## CE 28:5

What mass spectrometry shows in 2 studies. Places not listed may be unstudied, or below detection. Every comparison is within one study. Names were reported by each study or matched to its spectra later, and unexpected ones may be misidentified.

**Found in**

- Hep3B cells (Homo sapiens)	1 study
- adrenal gland (Mus musculus)	1 study
- testis (Mus musculus)	1 study

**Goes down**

- Fads2 knockout vs wild type [testis of 8-10 week old male C57BL/6J mice]: 50× (n=3)